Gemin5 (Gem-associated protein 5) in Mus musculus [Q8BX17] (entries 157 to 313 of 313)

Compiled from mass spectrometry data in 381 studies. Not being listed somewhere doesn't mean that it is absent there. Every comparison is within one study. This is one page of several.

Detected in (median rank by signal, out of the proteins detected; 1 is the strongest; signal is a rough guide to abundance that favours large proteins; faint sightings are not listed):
subcutaneous adipose tissue	rank 3700 of 8700 (1 study)
prefrontal cortex	rank 3000 of 5600 (4 studies, 2700 to 3300)
hepatocytes	rank 3500 of 7700 (2 studies, 2200 to 4800)
hippocampus	rank 3200 of 6400 (10 studies, middle half 2900 to 3500)
hepatoma cells	rank 3800 of 8600 (1 study)
cerebellum	rank 3300 of 6500 (2 studies, 2600 to 4100)
cortical cultures	rank 2700 of 4200 (1 study)
pericytes	rank 3000 of 5000 (1 study)
jejunum	rank 3100 of 5400 (3 studies, 2100 to 3400)
liver	rank 3400 of 6800 (17 studies, middle half 2600 to 3600)
brain	rank 3400 of 6700 (16 studies, middle half 2600 to 3800)
cardiomyocytes	rank 3200 of 5500 (3 studies, 510 to 4200)
kidney	rank 3800 of 7400 (5 studies, 3600 to 4800)
natural killer cells	rank 3000 of 4600 (1 study)
heart	rank 3700 of 6800 (2 studies, 3300 to 4000)
bone marrow monocytes	rank 2900 of 4200 (1 study)
cardiac outflow tract	rank 3500 of 6200 (1 study)
stomach	rank 3900 of 7700 (3 studies, 3000 to 4300)
ileum	rank 3500 of 6100 (1 study)
diaphragm	rank 3600 of 6100 (1 study)
distal colon	rank 3500 of 6000 (1 study)
small intestine	rank 3600 of 6000 (2 studies, 3200 to 4100)
lung tumor	rank 3400 of 5000 (2 studies, 3100 to 3600)
lung	rank 3900 of 6800 (8 studies, middle half 3500 to 4300)
proximal colon	rank 3700 of 5900 (1 study)
skeletal muscle	rank 4200 of 7500 (2 studies, 4200 to 4300)
γδT17 cells	rank 3800 of 6100 (1 study)
hypothalamus	rank 4100 of 7100 (3 studies, 3200 to 4900)
retina	rank 4200 of 7300 (3 studies, 1600 to 5000)
large intestine	rank 4400 of 7300 (1 study)
colon	rank 5000 of 8800 (3 studies, 3000 to 5100)
epididymal white adipose tissue	rank 4400 of 6700 (2 studies, 3900 to 4800)
forebrain	rank 4700 of 7600 (1 study)
intestine	rank 4800 of 7600 (3 studies, 3000 to 5400)
adipose tissue	rank 4400 of 6500 (1 study)
femur	rank 4300 of 6200 (1 study)
cultured microglia	rank 4700 of 7000 (1 study)
thoracic aorta	rank 5500 of 7900 (1 study)

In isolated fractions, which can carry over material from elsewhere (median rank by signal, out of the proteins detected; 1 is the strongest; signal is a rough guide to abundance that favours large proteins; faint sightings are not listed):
bone marrow neutrophils, neutrophil extracellular traps (Mus musculus with SFTS virus)	rank 120 of 4200 (1 study)
bone marrow neutrophils, neutrophil extracellular traps	rank 300 of 4600 (1 study)
neocortex, 80S ribosomes	rank 210 of 2200 (1 study)
leptotene/zygotene spermatocytes, chromatin	rank 270 of 1700 (1 study)
embryonic stem cells, ribosome pellet	rank 210 of 730 (1 study)
embryonic stem cells, ribosome-associated proteins	rank 210 of 730 (1 study)
embryonic stem cells, cytosol	rank 470 of 3300 (1 study)
neocortex, polysomes	rank 400 of 2000 (1 study)
embryonic stem cells, mitotic chromosomes	rank 570 of 3100 (1 study)
SCLC cells, extracellular vesicles	rank 570 of 2300 (1 study)
embryonic stem cells, nuclear extract	rank 700 of 2700 (1 study)
stem cells, chromatin	rank 940 of 4300 (1 study)
heart, membranes	rank 760 of 2700 (1 study)
embryonic stem cells, nucleus	rank 960 of 4200 (1 study)
brain, pericentric heterochromatin	rank 800 of 2800 (1 study)
pancreas, soluble fraction	rank 1000 of 4000 (1 study)
J774 macrophages, light membranes	rank 910 of 3100 (1 study)
E0771 LM2 cells, plasma membrane	rank 980 of 3300 (1 study)
pluripotent stem cells, chromatin	rank 1300 of 5600 (1 study)
epiblast stem cells, chromatin	rank 1100 of 4000 (1 study)
bone marrow, cytoplasm	rank 1600 of 8000 (1 study)
primary myoblasts, cytoplasm	rank 1100 of 3800 (1 study)
cerebral cortex, cytosol	rank 2100 of 8200 (1 study)
hippocampus, cytosol	rank 2100 of 7800 (1 study)

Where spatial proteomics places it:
40s ribosomal subunit	E14TG2a cells
40S ribosome	E14TG2a cells

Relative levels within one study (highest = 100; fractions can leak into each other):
thymus 100, spleen 4
blastocyst 100, morula 78, 8-cell embryo 65, 4-cell embryo 30, down to MII oocytes 22
BV-2 cells 100, cultured microglia 16, microglia 7
bone marrow 100, spleen 95, kidney 61, small intestine 60, down to subcutaneous white adipose tissue 31
dorsal root ganglion 100, paw skin 66, dorsal spinal cord 12
fractions of neural stem cells: cytosol 100, whole 53, nucleus 16
fractions of 4T1 cells: small extracellular vesicles 100, large extracellular vesicles 49, blebbisomes 41, 2800 g pellet 38, down to motile vesicles 12

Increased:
8-cell embryo vs 4-cell embryo, in mouse oocytes and preimplantation embryos: 2.2× (n=3)
LPS + IL-4 stimulation vs naive, in primary B cells from mouse lymph nodes, activated in culture: 5.8× (n=3)
anti-IgM + anti-CD40 (40 h) vs naive, in B cells purified from lymph nodes of adult C57BL/6 mice: 4.4× (n=3)
anti-IgM + anti-CD40 + IL-4 (40 h) vs naive, in B cells purified from lymph nodes of adult C57BL/6 mice: 2.2× (n=3)
blastocyst vs full-grown oocyte, in blastocysts from C57BL/6J female x PWK/PhJ male mice, cultured in vitro from 8-cell embryos vs full-grown oocytes of C57BL/6J female mice: quantified only in Blastocyst (n=2)
methyl beta-cyclodextrin (6 h) vs vehicle, in membrane fraction of bone marrow cells from INR leukemic mice cultured ex vivo: 1.6× (n=3)
Candida albicans infection (5 days) vs PBS injection, in flow-sorted bone marrow neutrophils of adult mice: 3.3× (n=3)
CD3/CD28 activation for 48 h vs non-stimulated, empty vector, in primary CD4+ T cells from mice transduced with an empty vector: 1.6× (n=4)
CD3/CD28 stimulation for 48 h vs not stimulated, Foxk1 knockout, in CD8+ T cells from wild-type mice: 3× (n=4)
wild-type C. rodentium-attached cells (6 dpi) vs uninfected, in EpCAM+ colonic epithelial cells sorted from distal colon of C57BL/6 mice: 1.5× (n=3)
CRM12 C. rodentium-attached cells (6 dpi) vs uninfected, in EpCAM+ colonic epithelial cells sorted from distal colon of C57BL/6 mice: 1.5× (n=3)
48 h of epiblast-like cell induction vs untreated, in mouse embryonic stem cells (E14TG2a) differentiated towards epiblast-like cells: 2.6× (n=4)
72 h of epiblast-like cell induction vs untreated, in mouse embryonic stem cells (E14TG2a) differentiated towards epiblast-like cells: 2.8× (n=4)
epiblast-like stem cells (72 h) vs 2iL ground state, in mouse E14Tg2a embryonic stem cells: 1.8× (n=3)
2iL to serum/LIF for 3 days vs 2iL, in mouse E14Tg2a embryonic stem cells: 1.6× (n=3)
2iL to serum/LIF for 7 days vs 2iL, in mouse E14Tg2a embryonic stem cells: 1.6× (n=3)
epiblast-like cells (48 h differentiation) vs naive embryonic stem cells, both wild type, in epiblast-like cells differentiated for 48 h from mouse J1 embryonic stem cells vs naive mouse J1 embryonic stem cells cultured in 2i/LIF: 2.1× (n=3)
LPS (24 h) vs untreated, in MARCKS knockout cells, in immortalized mouse macrophages with CRISPR MARCKS knockout: 1.6× (n=3)
wild-type Citrobacter rodentium infection vs uninfected, in intestinal epithelial cells isolated from the colon of mice: 1.3× (n=2)
ischemia-reperfusion injury vs sham, both on control diet, in kidney of male mice: 1.6× (n=3)
ethanol vs untreated, in wild-type cells, in mouse kidney medullary (KM) cells: 1.9× (n=3)
liver-specific Lonp1 knockout vs wild type, in liver of mice: 1.5× (n=3)
hepatocyte-specific Atg7 knockout vs control, in cytoplasmic fraction of livers from 3-month-old C57BL/6 mice: 2.3×
HCC recurrence vs no recurrence, in distant normal liver tissue of mice with hepatocellular carcinoma: 2.1× (n=7)
Ndufs4 knockout vs non-targeting control, in allograft tumors of mouse melanoma cells grown in C57BL/6 mice: 1.3× (n=4)
4F mini-oocytes (day 21) vs in vivo fully grown oocytes, in oocyte-like cells (mini-oocytes) induced in culture from mouse embryonic stem cells vs fully grown oocytes collected from ovaries of mice: 7.7× (n=3)
8F mini-oocytes (day 21) vs in vivo fully grown oocytes, in oocyte-like cells (mini-oocytes) induced in culture from mouse embryonic stem cells vs fully grown oocytes collected from ovaries of mice: 6.2× (n=3)
24 h activation with anti-CD3/CD28 vs resting, young mice, in naive CD4+ T cells purified from spleens of mice: quantified only in young activated (n=3)
valinomycin vs vehicle, in mouse NIH-3T3 fibroblasts: quantified only in Valinomycin (n=3)
cycloheximide vs control, in mouse NIH/3T3 fibroblasts: 1.5× (n=4)
heat stress vs control, in mouse RAW264.7 macrophage cells: 1.9× (n=3)
Maea conditional knockout vs wild type, in sorted blood reticulocytes of mice: 1.6× (n=3)
Ube2h conditional knockout vs wild type, in sorted blood reticulocytes of mice: 1.9× (n=3)
Ube2h conditional knockout (Vav1-Cre) vs wild type, in sorted blood reticulocytes of mice: 2× (n=3)
Maea conditional knockout (Vav1-Cre) vs wild type, in sorted blood reticulocytes of mice: 2.3× (n=2)
spared nerve injury vs sham surgery, 14 days after, in sciatic nerve of 4-week-old male mice: 1.9× (n=6)

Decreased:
trametinib plus nintedanib (3 days) vs untreated, in secreted proteins in concentrated culture supernatant of mouse 9091 pancreatic cancer cells: quantified only in 9091 control (n=3)
trametinib plus nintedanib (7 days) vs untreated, in secreted proteins in concentrated culture supernatant of mouse 9091 pancreatic cancer cells: quantified only in 9091 control (n=3)
Myc knockout vs control, in splenic follicular B cells from mice, sorted and activated in culture with anti-IgM and IL-4 for 24 h: 1.9× (n=3)
MYCi361 vs untreated, both activated, in primary B cells from mouse lymph nodes: 1.5× (n=3)
LPS and IL-4 (24 h) vs naive, in CD19+ B cells sorted from lymph nodes of adult C57BL/6 mice: 1.6× (n=3)
C. rodentium-attached vs non-attached cells, wild-type infection at 6 dpi, in EpCAM+ colonic epithelial cells sorted from distal colon of C57BL/6 mice: 1.3× (n=3)
50 nM rapamycin (40 h) vs DMSO in Ctu1 knockout cells, in mouse EPP2 pancreatic cancer cells with doxycycline-induced Cas9: 1.5× (n=5)
50 nM rapamycin (40 h) vs DMSO in Elp3 knockout cells, in mouse EPP2 pancreatic cancer cells with doxycycline-induced Cas9: 1.6× (n=5)
heterozygous Chchd10 mutant knock-in vs wild type, in heart tissue of mice: 3.6× (n=4)
day 4 neutrophils vs day 0 progenitors, control cells, in neutrophils differentiated from mouse Hoxb8 cells for 4 days vs mouse Hoxb8 cell-derived progenitors, before differentiation: 15× (n=3)
differentiated enterocyte-like state (Wnt inhibition with IWP-2) vs crypt-like state (Wnt stimulation with CHIR99021), in mini-gut organoids grown from mouse Lgr5+ intestinal stem cells in Matrigel: 2.4× (n=3)
differentiated (Wnt inhibition, IWP-2) vs crypt-like (Wnt stimulation, CHIR99021), in mini-gut organoids grown in Matrigel from mouse Lgr5+ intestinal stem cells: 2.4× (n=3)
E15.5 vs E14, in neocortex lysate of CD-1 mice: 1.5× (n=3)
4 weeks vs 1 week of age, in spleen of C57BL/6J mice: 1.6× (n=10)

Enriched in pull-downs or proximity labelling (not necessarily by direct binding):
wild-type bait pull-down vs control pull-down, in affinity pull-downs from cultured mouse cells: 2.7× (n=3)
FUS pull-down vs control pull-down, in affinity pull-downs from cultured mouse cells: 4.9× (n=4)
FLAG-Eif4a2 isoform 1 pull-down vs empty FLAG vector, in anti-FLAG pull-downs from Eif4a2-knockout mouse embryonic stem cells: 3.5× (n=3)
FLAG-Eif4a2 PTC pull-down vs empty FLAG vector, in anti-FLAG pull-downs from Eif4a2-knockout mouse embryonic stem cells: 2.5× (n=3)
HRP-coated E. coli phagosome labeling vs unlabeled E. coli control, in phagosome lumen proximity-labeling pull-downs from immortalized mouse bone marrow-derived macrophages: 2.8× (n=3)
wild-type SFPQ pull-down vs empty vector, in co-immunoprecipitations from mouse N2A cells expressing HA-tagged human SFPQ variants or empty vector: 2.8× (n=4)
altSFPQ pull-down vs empty vector, in co-immunoprecipitations from mouse N2A cells expressing HA-tagged human SFPQ variants or empty vector: 2.7× (n=4)
NLS-truncated SFPQ pull-down vs empty vector, in co-immunoprecipitations from mouse N2A cells expressing HA-tagged human SFPQ variants or empty vector: 2.5× (n=4)
wild-type SFPQ pull-down vs empty vector, both under oxidative stress, in co-immunoprecipitations from mouse N2A cells expressing HA-tagged human SFPQ variants or empty vector: 2.1× (n=4); this study has 2 more such comparisons
Biotin-pd7SK pull-down vs scrambled Biotin-scr control, in streptavidin pull-downs with biotinylated RNA oligonucleotides from lysate of mouse NSC-34 cells: 3.4× (n=3)
5' cap ssRNA vs 5' hydroxyl ssRNA, in nucleic acid affinity pull-downs from lysates of mouse RAW 264.7 macrophages: 3000× (n=4)
5' cap0 ssRNA vs 5' hydroxyl ssRNA, in nucleic acid affinity pull-downs from lysates of mouse RAW 264.7 macrophages: 4700× (n=4)
5' cap1 ssRNA vs 5' hydroxyl ssRNA, in nucleic acid affinity pull-downs from lysates of mouse RAW 264.7 macrophages: 4200× (n=4)
5' cap0 dsRNA vs 5' hydroxyl dsRNA, in nucleic acid affinity pull-downs from lysates of mouse RAW 264.7 macrophages: 3400× (n=4)
anti-PRDM9 antibody IP vs rabbit serum mock IP, in immunoprecipitates from nuclear extracts of mouse testis: 50× (n=3)

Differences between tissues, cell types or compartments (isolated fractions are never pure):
MoVes vs small EVs, in extracellular vesicles from mouse 4T1 breast cancer cells: 6.6× lower (n=3)
MoVes vs large EVs, in extracellular vesicles from mouse 4T1 breast cancer cells: 4.3× lower (n=3)
dorsal spinal cord vs dorsal root ganglia, in Mus musculus: 8.2× lower (n=6)
kidney vs brain, in Mus musculus: 1.3× lower (n=2)
nucleus vs whole cell input, in mouse neural stem cells: 3.3× lower (n=4)
nucleus vs cytosol, in mouse neural stem cells: 6.3× lower (n=4)
preCFU-E vs preMegE, both wild type, in Mus musculus: 1.6× higher (n=3)
epithelial cell-enriched fraction vs whole jejunum tissue, in Mus musculus: 3.1× higher (n=9)
TIS vs parental cell lysate, in Mus musculus T-cell blasts: 2× higher (n=3)
thymus vs spleen, in Mus musculus: 18× higher (n=3)

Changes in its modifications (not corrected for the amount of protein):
S1410 phosphorylation (Q8BX17): LY2090314 (100 nM, 20 min) vs DMSO, in mouse 3T3-L1 adipocytes differentiated in culture: 3.1× lower (n=4)
S1410 phosphorylation (Q8BX17): 5 min of epiblast-like cell induction vs untreated, in mouse embryonic stem cells (E14TG2a) differentiated towards epiblast-like cells: 3× higher (n=4)
S1410 phosphorylation (Q8BX17): 30 min of epiblast-like cell induction vs untreated, in mouse embryonic stem cells (E14TG2a) differentiated towards epiblast-like cells: 4.9× higher (n=4)
S1410 phosphorylation (Q8BX17): 1 h of epiblast-like cell induction vs untreated, in mouse embryonic stem cells (E14TG2a) differentiated towards epiblast-like cells: 6.2× higher (n=4)
S1410 phosphorylation (Q8BX17): 6 h of epiblast-like cell induction vs untreated, in mouse embryonic stem cells (E14TG2a) differentiated towards epiblast-like cells: 5.2× higher (n=4); this study has 2 more such comparisons
S1410 phosphorylation (Q8BX17): 32 °C vs 37 °C, both in 350 mOsm/l medium, in quiescent primary lung fibroblasts from mice, grown to confluence in culture: 1.3× lower (n=2)
S1414 phosphorylation (Q8BX17): 72 h of epiblast-like cell induction vs untreated, in mouse embryonic stem cells (E14TG2a) differentiated towards epiblast-like cells: 6× higher (n=4)
S48 phosphorylation (Q8BX17): MEK inhibitor vs DMSO, in mouse Ba/F3 pro-B cells expressing JAK2 V617F: quantified only in DMSO (n=4)
S48 phosphorylation (Q8BX17): HBSS starvation (1 h) vs fed DMEM, in ULK1-re-expressing cells, in ULK1/ULK2 double knockout mouse embryonic fibroblasts: 1.5× higher (n=5)
S757 phosphorylation (Q8BX17): HBSS starvation (1 h) vs fed DMEM, in ULK1-re-expressing cells, in ULK1/ULK2 double knockout mouse embryonic fibroblasts: 1.5× lower (n=5)
S757 phosphorylation (Q8BX17): pilocarpine-induced status epilepticus vs mock treatment, both 4 h after, diazepam given to both, in hippocampus of adult male C57BL/6N mice: 1.4× lower (n=4)